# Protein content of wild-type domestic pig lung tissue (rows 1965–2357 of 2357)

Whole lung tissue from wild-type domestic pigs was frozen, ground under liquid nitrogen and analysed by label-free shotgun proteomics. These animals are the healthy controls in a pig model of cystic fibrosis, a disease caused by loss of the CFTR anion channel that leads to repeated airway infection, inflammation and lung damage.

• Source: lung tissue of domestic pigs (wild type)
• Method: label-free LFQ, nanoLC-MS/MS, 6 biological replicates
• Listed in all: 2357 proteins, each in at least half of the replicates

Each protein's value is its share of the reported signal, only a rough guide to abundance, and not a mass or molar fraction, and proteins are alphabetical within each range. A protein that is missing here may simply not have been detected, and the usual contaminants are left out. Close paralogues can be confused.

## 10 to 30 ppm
• ABCA9 ATP-binding cassette sub-family A member 9 isoform X1
• ABHD10 mycophenolic acid acyl-glucuronide esterase, mitochondrial isoform X2
• ACBD3 Golgi resident protein GCP60
• ADRM1 proteasomal ubiquitin receptor ADRM1 isoform X2
• AEBP1 adipocyte enhancer-binding protein 1
• AGO2 protein argonaute-2
• AIFM1 apoptosis-inducing factor 1, mitochondrial isoform X1
• AK4 adenylate kinase 4, mitochondrial isoform X1
• AKT2 RAC-beta serine/threonine-protein kinase isoform X2
• ALDH5A1 succinate-semialdehyde dehydrogenase, mitochondrial
• AMDHD2 N-acetylglucosamine-6-phosphate deacetylase isoform X3
• ANK3 ankyrin-3
• ANKMY2 ankyrin repeat and MYND domain-containing protein 2
• ANXA8 annexin A8 isoform X1
• AP1G1 AP-1 complex subunit gamma-1 isoform X2
• AP1M1 AP-1 complex subunit mu-1 isoform X2
• ARGLU1 arginine and glutamate-rich protein 1
• ARPC5L actin-related protein 2/3 complex subunit 5-like protein
• ASPSCR1 tether containing UBX domain for GLUT4 isoform X2
• ATG3 ubiquitin-like-conjugating enzyme ATG3
• ATP5F1E ATP synthase subunit epsilon, mitochondrial isoform X1
• ATP6V1H V-type proton ATPase subunit H
• BAG3 BAG family molecular chaperone regulator 3
• BIN1 myc box-dependent-interacting protein 1 isoform X34
• BRCC3 lys-63-specific deubiquitinase BRCC36
• BRD4 bromodomain-containing protein 4
• BSG basigin precursor
• C9H11orf54 ester hydrolase C11orf54 homolog isoform X1
• CAP2 adenylyl cyclase-associated protein 2
• CARM1 histone-arginine methyltransferase CARM1 isoform X3
• CCDC12 coiled-coil domain-containing protein 12
• CDC42BPB serine/threonine-protein kinase MRCK beta isoform X1
• CFDP1 craniofacial development protein 1
• CGNL1 cingulin-like protein 1 isoform X2
• CHD4 chromodomain-helicase-DNA-binding protein 4 isoform X2
• CP ceruloplasmin precursor
• CPT1A carnitine O-palmitoyltransferase 1, liver isoform
• CRAT carnitine O-acetyltransferase isoform X1
• CTSS cathepsin S
• CUL2 cullin-2
• DDX42 ATP-dependent RNA helicase DDX42
• DERA deoxyribose-phosphate aldolase isoform X1
• DHRS7 dehydrogenase/reductase SDR family member 7
• DLGAP4 disks large-associated protein 4 isoform X11
• DOCK9 dedicator of cytokinesis protein 9 isoform X11
• DPP7 dipeptidyl peptidase 2 isoform X1
• ECHDC3 enoyl-CoA hydratase domain-containing protein 3, mitochondrial
• ELMO1 engulfment and cell motility protein 1 isoform X2
• ENOPH1 enolase-phosphatase E1
• EPDR1 mammalian ependymin-related protein 1
• FBLN2 fibulin-2 isoform X2
• FKBP7 peptidyl-prolyl cis-trans isomerase FKBP7 isoform X2
• FN3KRP ketosamine-3-kinase
• FNBP1L formin-binding protein 1-like isoform X4
• FRAS1 extracellular matrix protein FRAS1 isoform X3
• FUCA2 plasma alpha-L-fucosidase isoform X1
• GAA lysosomal alpha-glucosidase
• GAMT guanidinoacetate N-methyltransferase isoform X6
• GAPVD1 GTPase-activating protein and VPS9 domain-containing protein 1 isoform X14
• GSTA4 glutathione S-transferase A4 isoform X1
• GTF2F1 general transcription factor IIF subunit 1
• H1-0 histone H1.0
• HMBS porphobilinogen deaminase isoform X2
• HMGCS1 hydroxymethylglutaryl-CoA synthase, cytoplasmic
• HMOX2 heme oxygenase 2 isoform X2
• HNRNPLL heterogeneous nuclear ribonucleoprotein L-like isoform X4
• HOOK3 protein Hook homolog 3 isoform X2
• IFI30 Gamma-interferon-inducible-lysosomal thiol reductase
• IGF2R cation-independent mannose-6-phosphate receptor precursor
• IPO9 importin-9 isoform X2
• IQGAP2 ras GTPase-activating-like protein IQGAP2
• ITIH2 Inter-alpha-trypsin inhibitor heavy chain H2
• ITSN1 intersectin-1
• LAMC2 laminin subunit gamma-2
• LAMTOR2 ragulator complex protein LAMTOR2
• LBR lamin-B receptor
• LRBA lipopolysaccharide-responsive and beige-like anchor protein isoform X3
• MAN2C1 alpha-mannosidase 2C1 isoform X1
• MECR enoyl-[acyl-carrier-protein] reductase, mitochondrial
• MEIS2 homeobox protein Meis2 isoform X10
• MGLL monoglyceride lipase isoform X1
• MISP3 uncharacterized protein MISP3 isoform X1
• MOB1A MOB kinase activator 1A
• MPI mannose-6-phosphate isomerase
• MSH2 DNA mismatch repair protein Msh2
• MTCH2 mitochondrial carrier homolog 2
• MTX2 Metaxin-2
• MYCBP C-Myc-binding protein
• NAMPT Nicotinamide phosphoribosyltransferase
• NCALD neurocalcin-delta isoform X1
• NDUFA12 NADH dehydrogenase [ubiquinone] 1 alpha subcomplex subunit 12
• NDUFA13 NADH dehydrogenase [ubiquinone] 1 alpha subcomplex subunit 13
• NDUFB4 NADH dehydrogenase [ubiquinone] 1 beta subcomplex subunit 4
• NDUFB9 NADH dehydrogenase [ubiquinone] 1 beta subcomplex subunit 9
• NEK9 serine/threonine-protein kinase Nek9
• NFIB nuclear factor 1 B-type isoform X10
• NIF3L1 NIF3-like protein 1 isoform X2
• NKX2-1 homeobox protein Nkx-2.1 isoform X2
• NLN Neurolysin, mitochondrial
• NOLC1 nucleolar and coiled-body phosphoprotein 1 isoform X3
• NOP10 H/ACA ribonucleoprotein complex subunit 3
• NOVA2 RNA-binding protein Nova-2
• NRAS GTPase NRas
• NUDCD1 nudC domain-containing protein 1 isoform X1
• NUP133 nuclear pore complex protein Nup133 isoform X2
• OPA1 dynamin-like 120 kDa protein, mitochondrial isoform X4
• PABPC4 polyadenylate-binding protein 4 isoform X11
• PAG1 phosphoprotein associated with glycosphingolipid-enriched microdomains 1
• PALMD Palmdelphin
• PARP1 poly
• PBX1 pre-B-cell leukemia transcription factor 1 isoform X3
• PCBD2 pterin-4-alpha-carbinolamine dehydratase 2
• PCCA Propionyl-CoA carboxylase alpha chain, mitochondrial
• PDGFRB platelet-derived growth factor receptor beta
• PDPR pyruvate dehydrogenase phosphatase regulatory subunit, mitochondrial isoform X1
• PEF1 peflin isoform X2
• PLCB3 1-phosphatidylinositol 4,5-bisphosphate phosphodiesterase beta-3
• PLCG1 1-phosphatidylinositol 4,5-bisphosphate phosphodiesterase gamma-1 isoform X4
• PLRG1 pleiotropic regulator 1
• PLXNB2 plexin-B2 isoform X4
• PNKP bifunctional polynucleotide phosphatase/kinase isoform X3
• PPIL3 peptidyl-prolyl cis-trans isomerase-like 3 isoform X1
• PPME1 protein phosphatase methylesterase 1
• PPP1R14C protein phosphatase 1 regulatory subunit 14C
• PPP1R1B protein phosphatase 1 regulatory subunit 1B isoform X2
• PPP2R5D serine/threonine-protein phosphatase 2A 56 kDa regulatory subunit delta isoform
• PPP5C serine/threonine-protein phosphatase 5
• PRKAG1 5'-AMP-activated protein kinase subunit gamma-1
• PRKRA interferon-inducible double-stranded RNA-dependent protein kinase activator A
• PROC Vitamin K-dependent protein C
• PRPF4 U4/U6 small nuclear ribonucleoprotein Prp4 isoform X1
• PRPS1 ribose-phosphate pyrophosphokinase 1
• PRPSAP1 phosphoribosyl pyrophosphate synthase-associated protein 1 isoform X1
• RAB27A Ras-related protein Rab-27A
• RAB8A ras-related protein Rab-8A
• RABEP2 rab GTPase-binding effector protein 2 isoform X5
• RAP2A Ras-related protein Rap-2a
• RARRES2 retinoic acid receptor responder protein 2 isoform X1
• RER1 protein RER1
• RHEB GTP-binding protein Rheb
• RING1 E3 ubiquitin-protein ligase RING1
• RPIA Ribose-5-phosphate isomerase
• RPL14 Large ribosomal subunit protein eL14
• RPL18A 60S ribosomal protein L18a isoform X2
• RPL37A 60S ribosomal protein L37a isoform X1
• RPL38 60S ribosomal protein L38
• RPS13 40S ribosomal protein S13
• RPS15 Small ribosomal subunit protein uS19
• RPS6KA5 ribosomal protein S6 kinase alpha-5 isoform X2
• RRAS2 ras-related protein R-Ras2 isoform X3
• S100A14 protein S100-A14
• S100A2 protein S100-A2
• SAR1A Small COPII coat GTPase SAR1A
• SCCPDH saccharopine dehydrogenase-like oxidoreductase
• SEC14L2 SEC14-like protein 2 isoform X5
• SEC16A protein transport protein Sec16A isoform X10
• SELENOF Selenoprotein F
• SELENOH selenoprotein H
• SELENOO selenoprotein O
• SERPINA5 plasma serine protease inhibitor
• SF3B4 splicing factor 3B subunit 4
• SGCD delta-sarcoglycan isoform X1
• SHANK3 SH3 and multiple ankyrin repeat domains protein 3 isoform X6
• SLC16A1 monocarboxylate transporter 1 isoform X1
• SLC25A12 calcium-binding mitochondrial carrier protein Aralar1 isoform X4
• SLC25A4 ADP/ATP translocase 1
• SLC44A2 Choline transporter-like protein 2
• SLMAP sarcolemmal membrane-associated protein isoform X1
• SMARCB1 SWI/SNF-related matrix-associated actin-dependent regulator of chromatin subfamily B member 1 isoform X1
• SMNDC1 survival of motor neuron-related-splicing factor 30
• SNAP29 synaptosomal-associated protein 29
• SNRPG small nuclear ribonucleoprotein G
• SRC proto-oncogene tyrosine-protein kinase Src isoform X3
• SREK1 splicing regulatory glutamine/lysine-rich protein 1 isoform X4
• SRP68 signal recognition particle subunit SRP68
• STAG2 cohesin subunit SA-2 isoform X4
• SYNPO synaptopodin
• TANGO2 transport and Golgi organization protein 2 homolog isoform X3
• TFAM Transcription factor A, mitochondrial
• THUMPD1 THUMP domain-containing protein 1
• TIPRL TIP41-like protein isoform X1
• TOM1L2 TOM1-like protein 2 isoform X8
• TOMM22 mitochondrial import receptor subunit TOM22 homolog
• TOR1AIP1 torsin-1A-interacting protein 1
• TRIP10 cdc42-interacting protein 4 isoform X2
• TSFM elongation factor Ts, mitochondrial
• TSG101 tumor susceptibility gene 101 protein
• TUBB1 tubulin beta-1 chain
• UBQLN2 ubiquilin-2
• UBXN7 UBX domain-containing protein 7
• UFL1 E3 UFM1-protein ligase 1
• USP9X probable ubiquitin carboxyl-terminal hydrolase FAF-X isoform X4
• VILL villin-like protein
• WASL neural Wiskott-Aldrich syndrome protein isoform X2
• WDR18 WD repeat-containing protein 18 isoform X1
• XPO7 exportin-7 isoform X3
• XRN2 5-3 exoribonuclease 2
• YKT6 synaptobrevin homolog YKT6
• YLPM1 YLP motif-containing protein 1

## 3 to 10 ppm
• ACAP2 arf-GAP with coiled-coil, ANK repeat and PH domain-containing protein 2 isoform X8
• ADGRE5 adhesion G protein-coupled receptor E5 precursor
• ADSS2 Adenylosuccinate synthetase isozyme 2
• AFG3L2 AFG3-like protein 2
• AIF1 allograft inflammatory factor 1
• AKR1C1 aldo-keto reductase family 1 member C1 isoform X1
• ANKRD44 serine/threonine-protein phosphatase 6 regulatory ankyrin repeat subunit B isoform X8
• AP3D1 AP-3 complex subunit delta-1 isoform X2
• ARHGAP17 rho GTPase-activating protein 17 isoform X6
• ARHGAP25 rho GTPase-activating protein 25 isoform X6
• ARHGEF12 rho guanine nucleotide exchange factor 12 isoform X4
• ARHGEF2 rho guanine nucleotide exchange factor 2 isoform X12
• ARL6IP5 PRA1 family protein 3
• ARPP19 cAMP-regulated phosphoprotein 19
• ASL argininosuccinate lyase
• ATXN10 ataxin-10 isoform X3
• BABAM2 BRCA1-A complex subunit BRE isoform X2
• BAG6 Large proline-rich protein BAG6
• BAX apoptosis regulator BAX isoform X1
• BCKDHB 2-oxoisovalerate dehydrogenase subunit beta, mitochondrial isoform X1
• BICD2 protein bicaudal D homolog 2 isoform X2
• C2H11orf68 UPF0696 protein C11orf68 homolog isoform X2
• C5 complement C5a anaphylatoxin isoform X1
• CASK peripheral plasma membrane protein CASK
• CCDC22 coiled-coil domain-containing protein 22
• CD14 monocyte differentiation antigen CD14 precursor
• CD163 Scavenger receptor cysteine-rich type 1 protein M130
• CDC42EP4 cdc42 effector protein 4
• CDK5 cyclin-dependent-like kinase 5
• CDKN2AIP CDKN2A-interacting protein isoform X1
• CEMIP2 transmembrane protein 2 isoform X1
• CGGBP1 CGG triplet repeat-binding protein 1
• CHID1 chitinase domain-containing protein 1 precursor
• CHMP1B charged multivesicular body protein 1b
• CIAPIN1 anamorsin
• CLASP1 CLIP-associating protein 1 isoform X1
• CNOT1 CCR4-NOT transcription complex subunit 1 isoform X13
• CNP 2,3-cyclic-nucleotide 3-phosphodiesterase isoform X2
• COLEC12 collectin-12 isoform X2
• COMMD3 COMM domain-containing protein 3
• CRELD2 cysteine-rich with EGF-like domain protein 2
• CRISP3 cysteine-rich secretory protein 3
• CROCC2 putative ciliary rootlet coiled-coil protein 2 isoform X3
• CTNNBL1 beta-catenin-like protein 1
• CUL3 cullin-3 isoform X3
• CWC15 spliceosome-associated protein CWC15 homolog
• CYP7B1 25-hydroxycholesterol 7-alpha-hydroxylase-like isoform X1
• DAB2 disabled homolog 2 isoform X2
• DCAF7 DDB1- and CUL4-associated factor 7
• DCAF8 DDB1- and CUL4-associated factor 8 isoform X1
• DDX21 nucleolar RNA helicase 2
• DNM3 dynamin-3 isoform X13
• DNPH1 2-deoxynucleoside 5-phosphate N-hydrolase 1 isoform X2
• DOCK1 dedicator of cytokinesis protein 1
• DOCK6 dedicator of cytokinesis protein 6 isoform X9
• DPF2 zinc finger protein ubi-d4 isoform X3
• EEF1E1 eukaryotic translation elongation factor 1 epsilon-1 isoform X2
• EIF2B3 translation initiation factor eIF-2B subunit gamma isoform X2
• ERC1 ELKS/Rab6-interacting/CAST family member 1 isoform X1
• EXOC2 exocyst complex component 2 isoform X9
• EXOC4 exocyst complex component 4 isoform X1
• EXOC7 exocyst complex component 7 isoform X4
• FAF2 FAS-associated factor 2 isoform X1
• FCN2 Ficolin-2
• FGL2 fibroleukin precursor
• FKBP15 FK506-binding protein 15
• FMO5 dimethylaniline monooxygenase
• GABPA GA-binding protein alpha chain isoform X2
• GIMAP4 GTPase IMAP family member 4
• GLA alpha-galactosidase A
• GNL1 guanine nucleotide-binding protein-like 1
• GRIPAP1 GRIP1-associated protein 1 isoform X5
• GRPEL1 grpE protein homolog 1, mitochondrial
• GSTZ1 maleylacetoacetate isomerase isoform X3
• GTF2B transcription initiation factor IIB
• GTF2F2 general transcription factor IIF subunit 2
• HAPLN1 Hyaluronan and proteoglycan link protein 1
• HAPLN3 hyaluronan and proteoglycan link protein 3 isoform X3
• HDAC1 histone deacetylase 1
• IK protein Red
• ISCA2 iron-sulfur cluster assembly 2 homolog, mitochondrial
• ITGAV integrin alpha-V isoform X3
• KPNA6 importin subunit alpha-7 isoform X1
• LBH protein LBH isoform X2
• LOC100520923 estradiol 17-beta-dehydrogenase 11
• LOC100737600 DBIRD complex subunit ZNF326
• LOC780435 glutathione S-transferase mu 2
• LOX protein-lysine 6-oxidase precursor
• LRRFIP2 leucine-rich repeat flightless-interacting protein 2 isoform X1
• LSM14A protein LSM14 homolog A
• LUC7L putative RNA-binding protein Luc7-like 1 isoform X1
• MAP3K20 mitogen-activated protein kinase kinase kinase MLT isoform X2
• MCM2 DNA replication licensing factor MCM2
• MCM3 DNA replication licensing factor MCM3
• MCM7 DNA replication licensing factor MCM7 isoform X1
• MCRIP1 mapk-regulated corepressor-interacting protein 1 isoform X2
• MCU calcium uniporter protein, mitochondrial isoform X1
• MFF mitochondrial fission factor
• MINDY1 ubiquitin carboxyl-terminal hydrolase MINDY-1 isoform X1
• MRE11 double-strand break repair protein MRE11
• MTA2 metastasis-associated protein MTA2 isoform X1
• MVD diphosphomevalonate decarboxylase
• NCAM1 neural cell adhesion molecule 1 isoform X21
• NCSTN nicastrin isoform X2
• NDRG3 protein NDRG3 isoform X8
• NDUFS7 NADH dehydrogenase [ubiquinone] iron-sulfur protein 7, mitochondrial isoform X4
• NHP2 H/ACA ribonucleoprotein complex subunit 2
• NMT1 glycylpeptide N-tetradecanoyltransferase 1
• NR3C1 Glucocorticoid receptor
• NRP1 neuropilin-1 isoform X4
• NTAN1 Protein N-terminal asparagine amidohydrolase
• NUMB protein numb homolog isoform X8
• NUP107 nuclear pore complex protein Nup107 isoform X1
• NUP205 nuclear pore complex protein Nup205 isoform X3
• NUP50 nuclear pore complex protein Nup50 isoform X1
• OCLN occludin isoform X1
• OGFR opioid growth factor receptor
• OGT UDP-N-acetylglucosamine--peptide N-acetylglucosaminyltransferase 110 kDa subunit
• OSBPL9 oxysterol-binding protein-related protein 9 isoform X2
• PACSIN3 protein kinase C and casein kinase substrate in neurons protein 3
• PAF1 RNA polymerase II-associated factor 1 homolog isoform X2
• PAWR PRKC apoptosis WT1 regulator protein
• PFKM ATP-dependent 6-phosphofructokinase, muscle type
• PKN1 serine/threonine-protein kinase N1 isoform X1
• PLIN4 perilipin-4 isoform X4
• POLR2C DNA-directed RNA polymerase II subunit RPB3
• POLR2I DNA-directed RNA polymerase II subunit RPB9
• PPCS phosphopantothenate--cysteine ligase isoform X1
• PPIC peptidyl-prolyl cis-trans isomerase C
• PPM1B protein phosphatase 1B
• PPP6R1 serine/threonine-protein phosphatase 6 regulatory subunit 1
• PROCR endothelial protein C receptor isoform X1
• PTER phosphotriesterase-related protein isoform X1
• PTP4A2 protein tyrosine phosphatase type IVA 2 isoform X1
• PTPRM receptor-type tyrosine-protein phosphatase mu isoform X13
• PUM1 pumilio homolog 1 isoform X1
• RAB32 Ras-related protein Rab-32
• RAB35 ras-related protein Rab-35
• RAPH1 ras-associated and pleckstrin homology domains-containing protein 1
• RELA transcription factor p65
• RHOB rho-related GTP-binding protein RhoB isoform X1
• RNASET2 ribonuclease T2
• RNMT mRNA cap guanine-N7 methyltransferase
• RPL7 60S ribosomal protein L7
• SART1 U4/U6.U5 tri-snRNP-associated protein 1 isoform X2
• SCAF8 protein SCAF8 isoform X8
• SCAMP2 secretory carrier-associated membrane protein 2
• SCAMP3 secretory carrier-associated membrane protein 3
• SEC61A1 protein transport protein Sec61 subunit alpha isoform X2
• SKIC2 helicase SKI2W
• SLC1A5 neutral amino acid transporter B(0) isoform X1
• SLC25A13 calcium-binding mitochondrial carrier protein Aralar2 isoform X5
• SLC25A20 mitochondrial carnitine/acylcarnitine carrier protein
• SLC3A2 4F2 cell-surface antigen heavy chain
• SMS spermine synthase
• SORT1 sortilin isoform X3
• SPAG7 sperm-associated antigen 7
• SRP54 signal recognition particle 54 kDa protein
• SRPRB signal recognition particle receptor subunit beta
• STAT6 signal transducer and activator of transcription 6 isoform X2
• STT3B dolichyl-diphosphooligosaccharide--protein glycosyltransferase subunit STT3B
• SUPT6H transcription elongation factor SPT6
• SURF4 surfeit locus protein 4
• THOC6 THO complex subunit 6 homolog isoform X1
• TIA1 nucleolysin TIA-1 isoform X5
• TM9SF4 transmembrane 9 superfamily member 4 isoform X1
• TMEM119 transmembrane protein 119
• TMEM30A cell cycle control protein 50A isoform X1
• TNS2 tensin-2
• TRIAP1 TP53-regulated inhibitor of apoptosis 1
• UBE2Z ubiquitin-conjugating enzyme E2 Z
• UBR4 E3 ubiquitin-protein ligase UBR4
• UBXN4 UBX domain-containing protein 4 isoform X1
• USP10 ubiquitin carboxyl-terminal hydrolase 10 isoform X2
• USP8 ubiquitin carboxyl-terminal hydrolase 8 isoform X3
• VAMP5 vesicle-associated membrane protein 5
• VPS16 vacuolar protein sorting-associated protein 16 homolog isoform X2
• VPS45 vacuolar protein sorting-associated protein 45
• VWA1 von Willebrand factor A domain-containing protein 1 isoform X2
• WBP11 WW domain-binding protein 11
• WDFY1 WD repeat and FYVE domain-containing protein 1
• WDR91 WD repeat-containing protein 91 isoform X2
• XPNPEP2 Xaa-Pro aminopeptidase 2
• XPOT exportin-T isoform X2
• YTHDC1 YTH domain-containing protein 1 isoform X4
• ZMYND10 zinc finger MYND domain-containing protein 10

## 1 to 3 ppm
• AKAP13 A-kinase anchor protein 13 isoform X2
• DRG1 developmentally-regulated GTP-binding protein 1
• ECM1 extracellular matrix protein 1 isoform X5
• FMO3 dimethylaniline monooxygenase
• FTO alpha-ketoglutarate-dependent dioxygenase FTO
• LOC100621521 ABI gene family member 3 isoform X2
• MRC1 macrophage mannose receptor 1 precursor
• OLFML1 olfactomedin-like protein 1